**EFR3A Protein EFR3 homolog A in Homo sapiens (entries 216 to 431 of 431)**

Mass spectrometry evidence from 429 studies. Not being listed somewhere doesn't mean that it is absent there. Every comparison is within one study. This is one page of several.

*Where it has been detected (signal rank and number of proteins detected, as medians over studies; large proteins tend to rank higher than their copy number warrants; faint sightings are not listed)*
  Jurkat cells; #4600 of 8100 (4 studies, 3600 to 5100)
  HEK293T cells; #4800 of 8600 (5 studies, 3800 to 5100)
  Kasumi-1 cells; #4000 of 5900 (1 study)
  iPSC-derived astrocytes; #4300 of 6900 (3 studies, 2900 to 4400)
  SK-BR-3 cells; #3800 of 5600 (1 study)
  HEK293 cells; #4700 of 8200 (12 studies, middle half 4400 to 5200)
  A673 cells; #4100 of 6300 (1 study)
  Huh7 cells (Homo sapiens with SARS coronavirus); #4200 of 6500 (1 study)
  esophagus; #4000 of 5900 (2 studies)
  EOL-1 cells; #4000 of 5900 (1 study)
  glioblastoma cells; #4900 of 8700 (2 studies, 3400 to 6400)
  OVCAR-8 cells; #4300 of 6600 (1 study)
  head and neck squamous cell carcinoma tumor; #5100 of 9200 (1 study)
  MCF7 cells; #4700 of 7700 (8 studies, middle half 3700 to 5000)
  AsPC-1 cells; #4400 of 6700 (1 study)
  MCF7 and T47D cells; #4600 of 7400 (1 study)
  SEM cells; #4800 of 8100 (1 study)
  SET-2 cells; #4100 of 5900 (1 study)
  ovarian clear cell carcinoma cells; #4200 of 6100 (1 study)
  Huh7 cells; #4700 of 7600 (5 studies, 3900 to 5300)
  jejunal mucosa; #4300 of 6400 (1 study)
  MDA-MB-468 cells; #4400 of 6700 (3 studies, 2900 to 4500)
  HMC3 cells; #4900 of 8100 (2 studies, 4300 to 5400)
  PC-3 cells; #4600 of 7200 (4 studies, 4100 to 4700)
  A549 cells; #4700 of 7400 (12 studies, middle half 3800 to 5100)
  articular chondrocytes; #4600 of 7200 (1 study)
  H1299 cells; #4700 of 7500 (2 studies, 4300 to 5100)
  ovarian tumor; #4700 of 7300 (3 studies, 4400 to 4900)
  cultured breast cell line; #4600 of 6900 (1 study)
  SK-MEL-28 cells; #5700 of 11000 (1 study)
  BT-549 cells; #4800 of 7500 (1 study)
  iPSC-derived endothelial cells; #4500 of 6700 (1 study)
  H441 cells; #4900 of 7700 (2 studies, 4600 to 5100)
  embryonic stem cells; #5200 of 9000 (1 study)
  gastric cancer cell lines; #4800 of 7500 (1 study)
  HaCaT cells; #5300 of 9000 (2 studies, 5000 to 5500)
  SNU-C5 cells (Homo sapiens with Escherichia coli); #5300 of 9100 (1 study)
  patient-derived tumoroids; #4600 of 6600 (1 study)
  VCaP cells; #4700 of 7100 (1 study)
  Ishikawa cells; #4600 of 6800 (1 study)
  blood outgrowth endothelial cells; #5100 of 8300 (1 study)
  giant cell tumor of bone cells; #4700 of 7000 (1 study)
  LNCaP cells; #5000 of 7800 (2 studies, 4400 to 5600)
  SNU-C5 cells; #5000 of 8000 (1 study)
  LM2 cells; #4900 of 7400 (1 study)
  breast tumor; #4700 of 6700 (1 study)
  MFM223 and MDA-MB-231 cells; #4800 of 6900 (1 study)
  cultured cancer cells; #5200 of 8300 (1 study)
  1BR3-hTERT cells; #4900 of 7400 (1 study)
  liver metastasis; #4800 of 7000 (1 study)
  liver endothelial cells; #5300 of 8400 (1 study)
  U-87 MG cells; #5100 of 7900 (2 studies, 5000 to 5200)
  breast; #4900 of 7300 (1 study)
  Huh7 cells (Homo sapiens with Severe acute respiratory syndrome coronavirus 2); #5000 of 7600 (1 study)
  osteosarcoma cells; #4900 of 7100 (1 study)
  SW1990 cells; #4800 of 7000 (1 study)
  DAOY cells; #4900 of 7000 (1 study)
  embryoid bodies; #5700 of 9500 (1 study)
  leukemic stem/progenitor cells; #5100 of 7800 (1 study)
  metastatic pancreatic ductal adenocarcinoma tumor; #4900 of 7000 (1 study)
  cardiac endothelial cells; #5400 of 8400 (1 study)
  Ewing sarcoma cells; #5000 of 7300 (1 study)
  293T cells; #5100 of 7600 (1 study)
  LPS141 cells; #5400 of 8200 (1 study)
  kidney endothelial cells; #5500 of 8500 (1 study)
  aortic endothelial cells; #5500 of 8600 (1 study)
  induced neurons; #5200 of 7600 (1 study)
  293T cells (Homo sapiens with Severe acute respiratory syndrome coronavirus 2); #5300 of 7600 (1 study)
  lung endothelial cells; #5600 of 8500 (1 study)
  brain endothelial cells; #5600 of 8500 (1 study)
  SW1463 cells; #5700 of 8600 (1 study)
  PSN1 cells; #5800 of 8900 (1 study)
  Merkel cell carcinoma xenograft tumor (Homo sapiens with Mus musculus); #6500 of 11000 (1 study)
  medulloblastoma; #5700 of 8200 (1 study)
  OPM-2 cells; #5700 of 8100 (1 study)
  medulloblastoma tumor; #5800 of 8300 (1 study)
  A375 cells; #6000 of 9000 (1 study)
  trophectoderm-like cells; #6000 of 8600 (1 study)
  prostate cancer cells; #6600 of 9600 (1 study)

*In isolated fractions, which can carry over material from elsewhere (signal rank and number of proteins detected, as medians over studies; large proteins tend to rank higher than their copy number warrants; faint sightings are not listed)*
  metastatic melanoma tissue, extracellular vesicles; #270 of 6000 (1 study)
  N/TERT keratinocytes, cell surface; #370 of 2800 (1 study)
  plasma cells, cell surface; #540 of 3500 (1 study)
  A549 cells, early endosomes (Homo sapiens with Influenza A virus); #850 of 7400 (1 study)
  amniotic fluid, extracellular vesicles; #600 of 3400 (1 study)
  K562 cells, lysosomal insoluble fraction; #620 of 3600 (1 study)
  cardiac progenitor cells, extracellular vesicles; #380 of 1300 (1 study)
  MCF10A cells, extracellular vesicles; #510 of 2100 (1 study)
  A549 cells, late endosomes (Homo sapiens with Influenza A virus); #970 of 7200 (1 study)
  HEK293T cells, extracellular vesicles; #820 of 4200 (1 study)
  PANC-1 cells, extracellular vesicles; #690 of 2500 (1 study)
  lung adenocarcinoma cell lines, membranes; #650 of 2200 (1 study)
  PNT2 cells, membranes; #760 of 3000 (1 study)
  RPE1 cells, chromatin; #970 of 4600 (1 study)
  foreskin fibroblasts, nucleus; #1100 of 4500 (1 study)
  Jurkat cells, extracellular vesicles; #1100 of 4600 (1 study)
  LAPC-4 cells, extracellular vesicles; #1300 of 5600 (1 study)
  fibroblasts, organelles (Homo sapiens with Murine respirovirus); #1800 of 6700 (1 study)
  fibroblasts, organelles; #1900 of 6700 (1 study)
  glioblastoma cells, mitochondria-associated membranes; #2200 of 7500 (1 study)

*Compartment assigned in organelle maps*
  plasma membrane; U2OS cells, HCC827 cells, NCI-H322 cells, U251 cells, liver, HEK293 cells, SGBS adipocytes, CFBE41o- cells, A549 cells

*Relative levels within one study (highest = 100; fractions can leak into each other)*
  upper aerodigestive tract cancer cell lines 100, thyroid cancer cells 84, kidney cancer cell lines 74, pleura cancer cell lines 73, down to autonomic ganglia cancer cell lines 31
  hCMEC/D3 cells plasma membrane 100, HBMEC/ciB cells plasma membrane 55, hCMEC/D3 cells crude membranes 50, HBMEC/ciB cells crude membranes 24
  MDA-MB-157 cells 100, HCC1143 cells 94, BT-20 cells 82, T47D cells 67, down to MCF7 cells 57
  embryoid bodies 100, foreskin fibroblasts 83, embryonic stem cells 53
  SUP-B15 cells cell surface 100, REH cells cell surface 94, KOPN-8 cells cell surface 58, TOM-1 cells cell surface 55, down to BEL-1 cells cell surface 31
  TALL-104 cells 100, COG-LL-355h cells 88, COG-LL-402h cells 79, 380 cells 76, down to A3 cells 32
  SU.86.86 cells 100, KYSE-270 cells 86, TT cells 13, COR-L24 cells 10
  PNT2 cells membranes 100, Caco-2 cells membranes 66
  fractions of trophectoderm stem cells: extracellular vesicles 100
  CAL-33 cells 100, Jurkat cells 42, HEK293T cells 40, SK-N-AS cells 29
  pelvis 100, vertebra 59, skull 38
  SNU-387 cells 100, SNU-182 cells 70, HepG2 cells 40, PH5CH hepatocytes 37, down to Hep3B cells 21

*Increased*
  6 Gy irradiation (48 h) vs untreated, in PBRM1 knockout cells — human 1BR3-hTERT immortalized fibroblasts — 1.5× (n=2)
  osteogenic induction for 14 days vs growth medium (day 0), mock control cells — human ASC/TERT1 adipose-derived mesenchymal stem cells carrying an empty vector — 1.6× (n=3)
  embryoid body differentiation vs undifferentiated stem cells — embryoid bodies differentiated from human HS980 embryonic stem cells vs human HS980 embryonic stem cells — 1.9× (n=3)
  chronic heat stress 39 °C for 4 days vs 37 °C, Hsp90β knockout — human HEK293T cells — 1.6× (n=3)
  TSPAN2 overexpression vs CD63 overexpression — extracellular vesicles from human HEK-293T cells — 1.9× (n=3)
  14 days on 2D polystyrene vs day 0 — CD34-positive hematopoietic stem cells from mobilized peripheral blood of healthy donors, expanded in vitro — 1.7× (n=4)
  14 days on 3D PDMS scaffolds vs day 0 — CD34-positive hematopoietic stem cells from mobilized peripheral blood of healthy donors, expanded in vitro — 1.6× (n=4)
  MG132 (from 2 h after infection) vs no MG132, in vaccinia virus infection at 12 h — human HFFF-TERT fibroblasts — 1.6× (n=3)
  induced hepatocytes vs iPSCs, both control — induced hepatocytes differentiated from human iPSCs in culture vs human induced pluripotent stem cells — 1.5× (n=5)
  day 1 vs day 0 of neuronal differentiation — H9 human embryonic stem cells differentiating into induced neurons by NGN2 induction — 1.5× (n=2)
  day 2 vs day 0 of neuronal differentiation — H9 human embryonic stem cells differentiating into induced neurons by NGN2 induction — 1.9× (n=2)
  day 4 vs day 0 of neuronal differentiation — H9 human embryonic stem cells differentiating into induced neurons by NGN2 induction — 1.9× (n=2)
  day 6 vs day 0 of neuronal differentiation — H9 human embryonic stem cells differentiating into induced neurons by NGN2 induction — 1.3× (n=2)
  day 17 of differentiation vs day 0 — human induced pluripotent stem cells differentiated into keratinocytes in culture — 2.9× (n=5)
  day 21 of neuronal differentiation vs undifferentiated iPSCs — human KOLF2.1J iPSCs differentiated into neurons in culture — 1.9× (n=5)
  day 28 of neuronal differentiation vs undifferentiated iPSCs — human KOLF2.1J iPSCs differentiated into neurons in culture — 1.9× (n=5)
  day 7 of differentiation vs day 0 iPSCs — human Ff-I01 iPSCs differentiated into hepatocyte-like cells in 2D culture — 1.3× (n=3)
  day 9 of differentiation vs day 0 iPSCs — human Ff-I01 iPSCs differentiated into hepatocyte-like cells in 2D culture — 1.5× (n=3)
  day 11 of differentiation vs day 0 iPSCs — human Ff-I01 iPSCs differentiated into hepatocyte-like cells in 2D culture — 2.2× (n=3)
  day 13 of differentiation vs day 0 iPSCs — human Ff-I01 iPSCs differentiated into hepatocyte-like cells in 2D culture — 3.8× (n=3); this study has 2 more such comparisons
  MALAT1 knockdown vs negative control — human LM3 hepatocellular carcinoma cells — quantified only in MALAT1 knockdown (n=3)
  CL1-5 cell line vs CL1-0 cell line — membrane proteins from human lung adenocarcinoma cell lines — 2.1× (n=3)
  palbociclib (7 days) vs DMSO, in serum-containing medium — human MDA-MB-231 breast cancer cells — 1.4× (n=2)
  E14 (1 µM, 18 h) vs DMSO — human MM.1S multiple myeloma cells — 1.6× (n=4)
  500 nM brequinar (7 days) vs DMSO — human PaTu-8902 pancreatic cancer cells — 1.4× (n=3)
  5 uM brequinar (24 h) vs DMSO — human PaTu-8988T pancreatic cancer cells — 1.4× (n=3)
  PC3 prostate cancer cells vs benign RWPE-1 cells, both in MEM — human PC3 prostate cancer cells vs human RWPE-1 benign prostate epithelial cells — 1.6× (n=3)
  day 18 vs day 0 of neuronal induction, 2D culture — human ReNcell neural stem cells differentiated into neurons — 1.3× (n=2)
  day 8 vs day 0 of neuronal induction, 3D culture — human ReNcell neural stem cells differentiated into neurons — 1.3× (n=2)
  2 days after wounding vs 1 day after wounding — full-thickness skin biopsies from leg wounds of healthy older adults — 1.5× (n=14)
  abrocitinib 4 weeks vs before treatment, lesional skin — skin tape strips from adults with moderate-to-severe atopic dermatitis, abrocitinib arm — 2.3× (n=11)
  MVA infection (12 h) vs mock-infected (12 h) — PMA-differentiated human THP-1 macrophages — 1.6× (n=2)
  MVA infection with cytosine arabinoside (12 h) vs mock-infected (12 h) — PMA-differentiated human THP-1 macrophages — 1.6× (n=2)
  2% DMSO vs N2B27 medium without DMSO — human naive pluripotent stem cells differentiated in 2D culture toward trophectoderm — 2×

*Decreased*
  adrenocortical tumour vs normal adrenal tissue — adrenal gland tissue from children — 1.9× (n=32)
  EBV infection (2 days) vs uninfected — primary B cells isolated from human peripheral blood and cultured — 1.5× (n=3)
  EBV infection (4 days) vs uninfected — primary B cells isolated from human peripheral blood and cultured — 1.7× (n=3)
  EBV infection (7 days) vs uninfected — primary B cells isolated from human peripheral blood and cultured — 1.8× (n=3)
  EBV infection (14 days) vs uninfected — primary B cells isolated from human peripheral blood and cultured — 1.9× (n=3)
  EBV infection (28 days) vs uninfected — primary B cells isolated from human peripheral blood and cultured — 1.7× (n=3)
  development group (neonates and infants) vs children and adults — brain microvessels isolated from post-mortem human cortex — 2.9× (n=10)
  covalent PIN1 inhibitor CL41 vs DMSO — cultured human cells — 1.3× (n=2)
  KRAS G12D vs wild-type KRAS expression — human HEK293 Flp-In T-REx cells with tetracycline-induced KRAS-APEX2 fusion — 1.7× (n=3)
  day 10 vs day 0 of neuronal differentiation — H9 human embryonic stem cells differentiating into induced neurons by NGN2 induction — 1.4× (n=2)
  day 12 vs day 0 of neuronal differentiation — H9 human embryonic stem cells differentiating into induced neurons by NGN2 induction — 1.3× (n=2)
  day 14 of neuronal induction vs undifferentiated iPSCs — human iPSC-derived cells carrying doxycycline-inducible NGN2, cultured feeder-free — 1.7× (n=3)
  iPSC 201B7 vs parental dermal fibroblasts — human induced pluripotent stem cells 201B7 vs human dermal fibroblasts HDF1388 in culture — 7.7× (n=3)
  ATP6V1E1 knockdown vs non-targeting control — lysosomes isolated by Lyso-IP from human K562 CRISPRi cells (total lysosomal extract) — 1.5× (n=3)
  hepatocellular carcinoma tumor vs matched adjacent non-tumor tissue — liver tissue of hepatocellular carcinoma patients — 1.8× (n=8)
  large cell neuroendocrine carcinoma vs adenocarcinoma — early-stage non-small cell lung cancer tumours — 1.3× (n=10)
  tamoxifen-resistant (TAMR) vs parental, both serum-starved and unstimulated — human MCF7 breast cancer cells — 1.6× (n=3)
  100 nM crenolanib vs DMSO control — extracellular vesicles secreted by human MOLM-14 acute myeloid leukemia cells — 1.6× (n=3)
  10 nM crenolanib plus 50 nM HPI-1 vs DMSO control — extracellular vesicles secreted by human MOLM-14 acute myeloid leukemia cells — 1.4× (n=3)
  CAF-induced MDSC vs immature dendritic cells — monocyte-derived myeloid cells from healthy human blood donors — 2.2× (n=3)
  IGF1 supplementation vs none, day 9 of differentiation — primary human myotubes differentiated in culture from skeletal muscle myoblasts in serum-free medium — 2.2× (n=4)

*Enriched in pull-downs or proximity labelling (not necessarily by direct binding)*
  CD9-TurboID vs cytosolic TurboID, 30 min biotin — streptavidin pull-downs of biotinylated proteins from CD9-knockout human A549 lung epithelial cells — quantified only in CD9 uninfected 30 min (n=3)
  CD9-TurboID vs cytosolic TurboID, 60 min biotin — streptavidin pull-downs of biotinylated proteins from CD9-knockout human A549 lung epithelial cells — quantified only in CD9 uninfected 60 min (n=3)
  biotin vs no biotin in MyrPalm-BirA* cells — streptavidin pull-downs from sucrose-gradient fractions of human cells expressing MyrPalm-BirA* — quantified only in MyrPalm plus biotin (n=3)
  MyrPalm-BirA* with biotin vs non-targeted BirA* — streptavidin pull-downs from sucrose-gradient fractions of human cells expressing MyrPalm-BirA* vs streptavidin pull-downs from sucrose-gradient fractions of human cells expressing BirA* — quantified only in MyrPalm plus biotin (n=2)
  PIH1D1 BioID vs EGFP BioID, with FBS — streptavidin pull-downs of BioID-labelled proteins from human Flp-In T-REx 293 cells — quantified only in PIH1D1 FBS (n=3)
  RPAP3 BioID vs EGFP BioID, with FBS — streptavidin pull-downs of BioID-labelled proteins from human Flp-In T-REx 293 cells — quantified only in RPAP3 FBS (n=3)
  IQGAP3 promoter region 2 DNA pull-down vs control pull-down — biotinylated DNA pull-downs from nuclear extracts of human glioblastoma stem cells — quantified only in promoter region 2 (n=2)
  AXL-BirA* with doxycycline and biotin vs biotin only — NeutrAvidin pull-downs from human H1299 cells carrying doxycycline-inducible AXL-BirA*-FLAG — quantified only in AXL BioID (n=3)
  AXL-BirA* with doxycycline and biotin vs doxycycline only — NeutrAvidin pull-downs from human H1299 cells carrying doxycycline-inducible AXL-BirA*-FLAG — quantified only in AXL BioID (n=3)
  with hydroxylamine vs without hydroxylamine — acyl-biotin exchange pull-downs from human HEK293T cells — quantified only in with hydroxylamine (n=2)
  TYK2-TurboID vs TurboID-GFP-NES, no IFN-α2 — streptavidin pull-downs of biotinylated proteins from human MRC-5/hTERT lung fibroblasts expressing TurboID fusions — quantified only in TYK2 0 min (n=3)
  TYK2-TurboID vs TurboID-GFP-NES, both with IFN-α2 for 20 min — streptavidin pull-downs of biotinylated proteins from human MRC-5/hTERT lung fibroblasts expressing TurboID fusions — quantified only in TYK2 20 min (n=3)

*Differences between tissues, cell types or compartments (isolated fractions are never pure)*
  milk fat globule membrane fraction vs intact milk fat globules — washed milk fat globules from human breast milk — 2.2× higher (n=12)
  P1 subpopulation vs unfractionated bulk sEVs — Homo sapiens cardiac progenitor cells extracellular vesicles — 5.9× higher (n=4)
  membrane/organelle fraction vs cytosol, resting cells — Homo sapiens CD4+ T cells — 2.5× higher (n=3)
  isolated cerebral vessels vs bulk cortical tissue — cortical brain tissue of healthy adult humans — 2.5× higher (n=4)
  foreskin fibroblasts vs H9 embryonic stem cells — Homo sapiens — 1.5× higher (n=3)
  foreskin fibroblasts vs HS980 embryonic stem cells — Homo sapiens — 1.6× higher (n=3)
  nuclear vs cytoplasmic fraction, mock-infected — Homo sapiens foreskin fibroblasts — 21× higher (n=3)
  plasma membrane vs crude membrane in HBMEC/ciB cells — Homo sapiens HBMEC/ciB cells — 2.1× higher (n=3)
  HBMEC/ciB vs hCMEC/D3 plasma membrane — Homo sapiens plasma membrane — 1.7× lower (n=3)
  plasma membrane vs crude membrane in hCMEC/D3 cells — Homo sapiens hCMEC/D3 cells — 1.9× higher (n=3)
  HUVECs vs iPSCs — Homo sapiens — 2.9× higher (n=3)
  100,000 g pellet vs 10,000 g pellet — extracellular vesicles from conditioned medium of human Jurkat cells — 1.7× higher (n=3)
  skull vs pelvis — Homo sapiens — 2.6× lower (n=15)
  fibroblast-like synoviocytes vs mesenchymal stromal cells — Homo sapiens — 1.7× higher (n=5)
  extracellular vesicles vs whole cell lysate — Homo sapiens trophectoderm stem cells — quantified only in EVs (n=6)
  whole adipose tissue vs stromal vascular fraction — Homo sapiens — 1.7× higher (n=7)

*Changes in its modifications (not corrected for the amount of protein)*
  K50 ubiquitylation (GlyGly on lysine) (Q14156): atrial fibrillation vs sinus rhythm — left atrial appendage tissue of patients undergoing cardiac valve surgery — 1.9× higher (n=3)
  S220 phosphorylation (Q14156): 30 min anti-IgM stimulation vs unstimulated, both with DMSO solvent — human BL-2 Burkitt lymphoma cells — 1.9× higher (n=2)
  S220 phosphorylation (Q14156): 10% serum (10 min) vs untreated — human cardiac myocytes (HCM) in culture — 3.8× higher (n=4)
  S220 phosphorylation (Q14156): 10% serum (10 min) vs untreated — human DLD-1 cells — 40× higher (n=4)
  S220 phosphorylation (Q14156): 10% serum (10 min) vs untreated — human HaCaT cells — 12× higher (n=4)
  S220 phosphorylation (Q14156): 10% serum (10 min) vs untreated — human ML-1 cells — 1.8× higher (n=4)
  S220 phosphorylation (Q14156): differentiated adipocytes (solvent) vs preadipocytes — differentiated human SGBS adipocytes at day 12 vs human SGBS preadipocytes — quantified only in solvent (n=4)
  S222 phosphorylation (Q14156): copanlisib (24 h) vs vehicle control (24 h) — human pancreatic ductal adenocarcinoma cells — 1.8× lower (n=3)
  S222 phosphorylation (Q14156): copanlisib plus subasumstat (24 h) vs vehicle control (24 h) — human pancreatic ductal adenocarcinoma cells — 2.1× lower (n=3)
  S56 phosphorylation (Q14156): 10% serum (10 min) vs untreated — human ML-1 cells — 8.3× lower (n=4)
  S694 phosphorylation (Q14156): cisplatin for 24 h vs untreated, V5-CT45 cells — human OVCAR5 ovarian cancer cells — 2.1× lower (n=4)
  S694 phosphorylation (Q14156): USP7 inhibitor (2 h) vs untreated — human retinal pigment epithelial cells — 1.3× higher (n=3)
  S694 phosphorylation (Q14156): USP7 inhibitor (4 h) vs untreated — human retinal pigment epithelial cells — 1.5× higher (n=2)
  S694 phosphorylation (Q14156): DYRK1B-SFB overexpression (doxycycline, 36 h) vs DYRK1B control line — human RPE1 epithelial cells — 1.9× higher (n=2)
  S694 phosphorylation (Q14156): DYRK1A(WT)-SFB overexpression vs parental — human RPE-1 retinal pigment epithelial cells — 1.4× higher (n=4)
  S694 phosphorylation (Q14156): kinase-dead DYRK1A(K188R)-SFB vs wild-type DYRK1A-SFB overexpression — human RPE-1 retinal pigment epithelial cells — 1.6× lower (n=4)
  S694 phosphorylation (Q14156): 2 µM rosiglitazone vs solvent control — differentiated human SGBS adipocytes at day 12 — 6.9× lower (n=4)
  S694 phosphorylation (Q14156): differentiated adipocytes (solvent) vs preadipocytes — differentiated human SGBS adipocytes at day 12 vs human SGBS preadipocytes — 2.1× higher (n=4)
  S694 phosphorylation (Q14156): LB-100 (4 µM, 12 h) vs untreated — human SW-480 colorectal adenocarcinoma cells — 1.5× lower (n=4)
  S791 phosphorylation (Q14156): 10% serum (10 min) vs untreated — human ML-1 cells — 17× lower (n=4)
  T418 phosphorylation (Q14156): 10% serum (10 min) vs untreated — human ML-1 cells — 33× lower (n=4)